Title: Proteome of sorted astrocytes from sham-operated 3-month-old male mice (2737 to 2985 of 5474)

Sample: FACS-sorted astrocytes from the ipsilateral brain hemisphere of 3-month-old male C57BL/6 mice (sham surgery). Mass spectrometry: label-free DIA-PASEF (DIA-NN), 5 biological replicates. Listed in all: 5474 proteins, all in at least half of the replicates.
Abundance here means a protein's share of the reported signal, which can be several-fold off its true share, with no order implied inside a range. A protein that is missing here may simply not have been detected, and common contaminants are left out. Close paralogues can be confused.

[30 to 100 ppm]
symbol	protein id	protein
5031439G07Rik	B1APX2	RIKEN cDNA 5031439G07 gene
Aacs	Q9D2R0	Acetoacetyl-CoA synthetase
Abcb10	Q9JI39	ATP-binding cassette sub-family B member 10, mitochondrial
Acot8	P58137	Acyl-coenzyme A thioesterase 8
Adap1	E9PY16	ArfGAP with dual PH domains 1
Agfg1	Q8K2K6	Arf-GAP domain and FG repeat-containing protein 1
Alg13	Q9D8C3	UDP-N-acetylglucosamine transferase subunit ALG13
Arhgap12	Q8C0D4	Rho GTPase-activating protein 12
Arhgap17	Q3UIA2	Rho GTPase-activating protein 17
Arhgap5	P97393	Rho GTPase-activating protein 5
Arid1a	A2BH40	AT-rich interactive domain-containing protein 1A
Armc10	Q9D0L7	Armadillo repeat-containing protein 10
Arpc1b	Q9WV32	Actin-related protein 2/3 complex subunit 1B
Arpp19	P56212	cAMP-regulated phosphoprotein 19
Arxes1/Arxes2	C0HK79	Adipocyte-related X-chromosome expressed sequence 1
Asl	Q91YI0	Argininosuccinate lyase
Atg5	Q99J83	Autophagy protein 5
Atp2b4	Q6Q477	Plasma membrane calcium-transporting ATPase 4
Atpaf1	Q811I0	ATP synthase mitochondrial F1 complex assembly factor 1
Babam1	Q3UI43	BRISC and BRCA1-A complex member 1
Bag5	Q8CI32	BAG family molecular chaperone regulator 5
Bles03	Q8VD62	UPF0696 protein C11orf68 homolog
Brd4	Q9ESU6	Bromodomain-containing protein 4
Camk2b	P28652	Calcium/calmodulin-dependent protein kinase type II subunit beta
Cars1	Q9ER72	Cysteine--tRNA ligase, cytoplasmic
Ccdc141	E9Q8Q6	Coiled-coil domain-containing protein 141
Ccdc88a	Q5SNZ0	Girdin
Cds2	Q99L43	Phosphatidate cytidylyltransferase 2
Cep135	Q6P5D4	Centrosomal protein of 135 kDa
Clcn4	Q61418	H(+)/Cl(-) exchange transporter 4
Commd10	Q8JZY2	COMM domain-containing protein 10
Commd3	Q63829	COMM domain-containing protein 3
Commd4	Q9CQ02	COMM domain-containing protein 4
Coq7	P97478	NADPH-dependent 3-demethoxyubiquinone 3-hydroxylase, mitochondrial
Cox7a2l	Q61387	Cytochrome c oxidase subunit 7A2-like, mitochondrial
Cpm	Q80V42	Carboxypeptidase M
Creg1	O88668	Protein CREG1
Crtc3	Q91X84	CREB-regulated transcription coactivator 3
Cstf3	Q99LI7	Cleavage stimulation factor subunit 3
Ctbs	Q8R242	Di-N-acetylchitobiase
Ctnnbip1	Q9JJN6	Beta-catenin-interacting protein 1
Cul5	Q9D5V5	Cullin-5
Cyp51a1	Q8K0C4	Lanosterol 14-alpha demethylase
D2hgdh	Q8CIM3	D-2-hydroxyglutarate dehydrogenase, mitochondrial
Daam2	Q80U19	Disheveled-associated activator of morphogenesis 2
Ddx19a	Q61655	ATP-dependent RNA helicase DDX19A
Des	P31001	Desmin
Dhdh	Q9DBB8	Trans-1,2-dihydrobenzene-1,2-diol dehydrogenase
Dnaja3	Q99M87	DnaJ homolog subfamily A member 3, mitochondrial
Dnase2	P56542	Deoxyribonuclease-2-alpha
Ecsit	Q9QZH6	Evolutionarily conserved signaling intermediate in Toll pathway, mitochondrial
Efnb3	O35393	Ephrin-B3
Eif1ax	Q8BMJ3	Eukaryotic translation initiation factor 1A, X-chromosomal
Eif2s2	Q99L45	Eukaryotic translation initiation factor 2 subunit 2
Eif3m	Q99JX4	Eukaryotic translation initiation factor 3 subunit M
Eif4b	Q8BGD9	Eukaryotic translation initiation factor 4B
Entpd1	P55772	Ectonucleoside triphosphate diphosphohydrolase 1
Epn1	Q80VP1	Epsin-1
Ext2	P70428	Exostosin-2
Extl3	Q9WVL6	Exostosin-like 3
F8a1	Q00558	40-kDa huntingtin-associated protein
Faf1	P54731	FAS-associated factor 1
Fam98a	Q3TJZ6	Protein FAM98A
Far1	Q922J9	Fatty acyl-CoA reductase 1
Fcho2	Q3UQN2	F-BAR domain only protein 2
Fkbp15	Q6P9Q6	FK506-binding protein 15
Fmnl2	A2APV2	Formin-like protein 2
Fxr2	Q9WVR4	RNA-binding protein FXR2
Fyttd1	Q91Z49	UAP56-interacting factor
Gabbr1	Q9WV18	Gamma-aminobutyric acid type B receptor subunit 1
Garem2	Q6PAJ3	GRB2-associated and regulator of MAPK protein 2
Gart	Q64737	Trifunctional purine biosynthetic protein adenosine-3
Gatc	Q8CBY0	Glutamyl-tRNA(Gln) amidotransferase subunit C, mitochondrial
Gcat	O88986	2-amino-3-ketobutyrate coenzyme A ligase, mitochondrial
Gda	Q9R111	Guanine deaminase
Gigyf2	Q6Y7W8	GRB10-interacting GYF protein 2
Gmds	Q8K0C9	GDP-mannose 4,6 dehydratase
Gnpda1	O88958	Glucosamine-6-phosphate deaminase 1
Golph3l	Q8R088	Golgi phosphoprotein 3-like
Gripap1	Q8VD04	GRIP1-associated protein 1
Gusb	P12265	Beta-glucuronidase
Hsd17b7	O88736	3-keto-steroid reductase/17-beta-hydroxysteroid dehydrogenase 7
Hspa12a	Q8K0U4	Heat shock 70 kDa protein 12A
Htatsf1	Q8BGC0	17S U2 SnRNP complex component HTATSF1
Ift27	Q9D0P8	Intraflagellar transport protein 27 homolog
Irf2bp2	E9Q1P8	Interferon regulatory factor 2-binding protein 2
Itgb5	O70309	Integrin beta-5
Jagn1	Q5XKN4	Protein jagunal homolog 1
Jam2	Q9JI59	Junctional adhesion molecule B
Kdm1a	Q6ZQ88	Lysine-specific histone demethylase 1A
Kif13b	A0A286YCV9	Kinesin family member 13B
Kifbp	Q6ZPU9	KIF-binding protein
Lancl2	Q9JJK2	LanC-like protein 2
Lgals3	P16110	Galectin-3
Lgals3bp	Q07797	Galectin-3-binding protein
Lima1	Q9ERG0	LIM domain and actin-binding protein 1
Lipt2	Q9D009	Octanoyl-[acyl-carrier-protein]:protein N-octanoyltransferase LIPT2, mitochondrial
Lnpep	Q8C129	Leucyl-cystinyl aminopeptidase
Lsm14a	Q8K2F8	Protein LSM14 homolog A
Luc7l	Q9CYI4	Putative RNA-binding protein Luc7-like 1
Mblac2	Q8BL86	Acyl-coenzyme A thioesterase MBLAC2
Med4	Q9CQA5	Mediator of RNA polymerase II transcription subunit 4
Mfap1a/Mfap1b	C0HKD8	Microfibrillar-associated protein 1A
Mon2	Q80TL7	Protein MON2 homolog
Mrpl18	Q9CQL5	Large ribosomal subunit protein uL18m
Mrpl44	Q9CY73	Large ribosomal subunit protein mL44
Mrpl50	Q8VDT9	Large ribosomal subunit protein mL50
Mrps11	Q9DCA2	Small ribosomal subunit protein uS11m
Mrps2	Q924T2	Small ribosomal subunit protein uS2m
Msra	Q9D6Y7	Mitochondrial peptide methionine sulfoxide reductase
Mthfd1l	Q3V3R1	Monofunctional C1-tetrahydrofolate synthase, mitochondrial
Mthfsl	L7N466	5-formyltetrahydrofolate cyclo-ligase
Mtres1	Q9CQF4	Mitochondrial transcription rescue factor 1
Myo18a	Q9JMH9	Unconventional myosin-XVIIIa
Nacad	Q5SWP3	NAC-alpha domain-containing protein 1
Naglu	O88325	Alpha-N-acetylglucosaminidase
Ncbp1	Q3UYV9	Nuclear cap-binding protein subunit 1
Ncor2	Q9WU42	Nuclear receptor corepressor 2
Ncs1	Q8BNY6	Neuronal calcium sensor 1
Ndufaf5	A2APY7	Arginine-hydroxylase NDUFAF5, mitochondrial
Nek7	Q9ES74	Serine/threonine-protein kinase Nek7
Nfic	P70255	Nuclear factor 1 C-type
Nhp2	Q9CRB2	H/ACA ribonucleoprotein complex subunit 2
Niban2	Q8R1F1	Protein Niban 2
Nol3	Q9D1X0	Nucleolar protein 3
Npepl1	Q6NSR8	Probable aminopeptidase NPEPL1
Nt5c3b	Q3UFY7	7-methylguanosine phosphate-specific 5'-nucleotidase
Nucb2	P81117	Nucleobindin-2
Nudt7	Q99P30	Peroxisomal coenzyme A diphosphatase NUDT7
Oxsm	Q9D404	3-oxoacyl-[acyl-carrier-protein] synthase, mitochondrial
Pafah1b2	Q61206	Platelet-activating factor acetylhydrolase IB subunit alpha2
Pbrm1	Q8BSQ9	Protein polybromo-1
Pbx1	P41778	Pre-B-cell leukemia transcription factor 1
Pbxip1	Q3TVI8	Pre-B-cell leukemia transcription factor-interacting protein 1
Pcsk1n	Q9QXV0	ProSAAS
Pdcl3	Q8BVF2	Phosducin-like protein 3
Pdk3	Q922H2	[Pyruvate dehydrogenase (acetyl-transferring)] kinase isozyme 3, mitochondrial
Phf3	B2RQG2	PHD finger protein 3
Phldb1	Q6PDH0	Pleckstrin homology-like domain family B member 1
Pip4k2c	Q91XU3	Phosphatidylinositol 5-phosphate 4-kinase type-2 gamma
Pir	Q9D711	Pirin
Pitpnb	P53811	Phosphatidylinositol transfer protein beta isoform
Plcl1	Q3USB7	Inactive phospholipase C-like protein 1
Plod1	Q9R0E2	Procollagen-lysine,2-oxoglutarate 5-dioxygenase 1
Pogz	Q8BZH4	Pogo transposable element with ZNF domain
Polr2g	P62488	DNA-directed RNA polymerase II subunit RPB7
Polrmt	Q8BKF1	DNA-directed RNA polymerase, mitochondrial
Ppl	Q9R269	Periplakin
Ppp2cb	P62715	Serine/threonine-protein phosphatase 2A catalytic subunit beta isoform
Ppp6r3	Q922D4	Serine/threonine-protein phosphatase 6 regulatory subunit 3
Prcp	Q7TMR0	Lysosomal Pro-X carboxypeptidase
Prkar2b	P31324	cAMP-dependent protein kinase type II-beta regulatory subunit
Prrc2a	Q7TSC1	Protein PRRC2A
Prxl2b	Q9DB60	Prostamide/prostaglandin F synthase
Ptpn23	Q6PB44	Tyrosine-protein phosphatase non-receptor type 23
Rab24	P35290	Ras-related protein Rab-24
Rab4a	P56371	Ras-related protein Rab-4A
Rabgef1	Q9JM13	Rab5 GDP/GTP exchange factor
Rabif	Q91X96	Guanine nucleotide exchange factor MSS4
Ranbp9	P69566	Ran-binding protein 9
Rap2c	Q8BU31	Ras-related protein Rap-2c
Raver1	Q9CW46	Ribonucleoprotein PTB-binding 1
Rbm22	Q8BHS3	Pre-mRNA-splicing factor RBM22
Rbm5	Q91YE7	RNA-binding protein 5
Rbm6	S4R1W5	RNA binding motif protein 6
Rdh14	Q9ERI6	Retinol dehydrogenase 14
Rer1	Q9CQU3	Protein RER1
Rhob	P62746	Rho-related GTP-binding protein RhoB
Rhot1	Q8BG51	Mitochondrial Rho GTPase 1
Rnf141	Q99MB7	RING finger protein 141
Rnf20	Q5DTM8	E3 ubiquitin-protein ligase BRE1A
Rnf214	Q8BFU3	RING finger protein 214
Rnmt	Q9D0L8	mRNA cap guanine-N(7) methyltransferase
Rp2	Q9EPK2	Protein XRP2
Rpl10	Q6ZWV3	Large ribosomal subunit protein uL16
Rpl18a	P62717	Large ribosomal subunit protein eL20
Rprd2	Q6NXI6	Regulation of nuclear pre-mRNA domain-containing protein 2
Rsph9	Q9D9V4	Radial spoke head protein 9 homolog
Rtn4ip1	Q924D0	NAD(P)H oxidoreductase RTN4IP1, mitochondrial
Rwdd4	Q9CPR1	RWD domain-containing protein 4
Sash1	P59808	SAM and SH3 domain-containing protein 1
Scfd2	Q8BTY8	Sec1 family domain-containing protein 2
Sdf2l1	Q9ESP1	Stromal cell-derived factor 2-like protein 1
Sec63	Q8VHE0	Translocation protein SEC63 homolog
Sh3bgrl2	Q8BG73	SH3 domain-binding glutamic acid-rich-like protein 2
Sil1	Q9EPK6	Nucleotide exchange factor SIL1
Sirt3	Q8R104	NAD-dependent protein deacetylase sirtuin-3
Slain1	Q68FF7	SLAIN motif-containing protein 1
Slc13a3	Q91Y63	Na(+)/dicarboxylate cotransporter 3
Slc13a5	Q67BT3	Na(+)/citrate cotransporter
Slc30a9	Q5IRJ6	Proton-coupled zinc antiporter SLC30A9, mitochondrial
Slirp	Q9D8T7	SRA stem-loop-interacting RNA-binding protein, mitochondrial
Slk	O54988	STE20-like serine/threonine-protein kinase
Slmap	Q3URD3	Sarcolemmal membrane-associated protein
Smarcal1	Q8BJL0	SWI/SNF-related matrix-associated actin-dependent regulator of chromatin subfamily A-like protein 1
Smchd1	Q6P5D8	Structural maintenance of chromosomes flexible hinge domain-containing protein 1
Smpdl3a	P70158	Cyclic GMP-AMP phosphodiesterase SMPDL3A
Snap47	Q8R570	Synaptosomal-associated protein 47
Sntb1	Q99L88	Beta-1-syntrophin
Srpk2	O54781	SRSF protein kinase 2
Stat1	P42225	Signal transducer and activator of transcription 1
Stat3	P42227	Signal transducer and activator of transcription 3
Steap3	Q8CI59	Metalloreductase STEAP3
Strn	O55106	Striatin
Strn4	P58404	Striatin-4
Stt3b	Q3TDQ1	Dolichyl-diphosphooligosaccharide--protein glycosyltransferase subunit STT3B
Stub1	Q9WUD1	E3 ubiquitin-protein ligase CHIP
Sugct	Q7TNE1	Succinyl-CoA:glutarate CoA-transferase
Supt5h	O55201	Transcription elongation factor SPT5
Syap1	Q9D5V6	Synapse-associated protein 1
Synj1	Q8CHC4	Synaptojanin-1
Taf9b	Q6NZA9	Transcription initiation factor TFIID subunit 9B
Tars2	Q3UQ84	Threonine--tRNA ligase, mitochondrial
Tbc1d5	Q80XQ2	TBC1 domain family member 5
Tbcd	Q8BYA0	Tubulin-specific chaperone D
Tbl1x	Q9QXE7	F-box-like/WD repeat-containing protein TBL1X
Tceal5	Q8CCT4	Transcription elongation factor A protein-like 5
Tfip11	Q9ERA6	Tuftelin-interacting protein 11
Thoc2	B1AZI6	THO complex subunit 2
Thoc5	Q8BKT7	THO complex subunit 5 homolog
Timm23	Q9WTQ8	Mitochondrial import inner membrane translocase subunit Tim23
Tm7sf3	Q9CRG1	Transmembrane 7 superfamily member 3
Tmcc3	Q8R310	Transmembrane and coiled-coil domain protein 3
Trappc12	Q8K2L8	Trafficking protein particle complex subunit 12
Trappc4	Q9ES56	Trafficking protein particle complex subunit 4
Trip11	E9Q512	Thyroid hormone receptor interactor 11
Tsga10	Q6NY15	Testis-specific gene 10 protein
Tspan7	Q62283	Tetraspanin-7
Twf2	Q9Z0P5	Twinfilin-2
Uba3	Q8C878	NEDD8-activating enzyme E1 catalytic subunit
Ube2h	P62257	Ubiquitin-conjugating enzyme E2 H
Ube3a	O08759	Ubiquitin-protein ligase E3A
Ubr4	A2AN08	E3 ubiquitin-protein ligase UBR4
Ubxn4	Q8VCH8	UBX domain-containing protein 4
Urm1	Q9D2P4	Ubiquitin-related modifier 1
Usf1	Q61069	Upstream stimulatory factor 1
Usp9x	P70398	Ubiquitin carboxyl-terminal hydrolase 9X
Vcpip1	Q8CDG3	Deubiquitinating protein VCPIP1
Vps18	Q8R307	Vacuolar protein sorting-associated protein 18 homolog
Vps36	Q91XD6	Vacuolar protein-sorting-associated protein 36
Vps37c	Q8R105	Vacuolar protein sorting-associated protein 37C
Vps45	P97390	Vacuolar protein sorting-associated protein 45
Wasf2	Q8BH43	Actin-binding protein WASF2
Wdfy1	E9Q4P1	WD repeat and FYVE domain-containing protein 1
Wdr18	Q4VBE8	WD repeat-containing protein 18
Wdr82	Q8BFQ4	WD repeat-containing protein 82
Wfs1	P56695	Wolframin
Wrnip1	Q91XU0	ATPase WRNIP1
Xrcc6	P23475	X-ray repair cross-complementing protein 6